Title: Trypanosoma cruzi C4B63_12g294 (Putative intraflagellar transport protein A1)

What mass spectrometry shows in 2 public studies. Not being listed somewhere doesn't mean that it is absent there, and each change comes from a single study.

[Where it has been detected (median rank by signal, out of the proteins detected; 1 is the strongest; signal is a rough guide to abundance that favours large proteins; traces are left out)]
• cultured cells	rank 1300 of 3200 (1 study)
• cultured cells (Trypanosoma cruzi with Rattus norvegicus)	rank 1300 of 3100 (1 study)
• trypomastigotes	rank 1500 of 2300 (1 study)

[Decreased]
• cell-derived trypomastigotes vs epimastigotes — Trypanosoma cruzi Sylvio X10 cell culture-derived trypomastigotes from infected H9-C2 cardiomyocyte cultures vs Trypanosoma cruzi Sylvio X10 epimastigotes from axenic culture — 1.3-fold (n=4)